# C8B Complement component C8 beta chain, Gallus gallus

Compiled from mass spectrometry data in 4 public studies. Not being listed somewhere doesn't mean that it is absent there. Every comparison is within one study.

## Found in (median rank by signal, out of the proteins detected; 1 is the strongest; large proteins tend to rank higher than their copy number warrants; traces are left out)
blood plasma | #78 of 410 (2 studies, 66 to 90)
egg yolk | #50 of 110 (1 study)

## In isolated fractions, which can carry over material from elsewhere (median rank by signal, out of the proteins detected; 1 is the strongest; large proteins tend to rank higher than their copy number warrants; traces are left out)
egg yolk, extracellular vesicles | #66 of 490 (1 study)

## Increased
severe necrotic enteritis vs control — blood plasma of broiler chickens — 2.1× (n=9)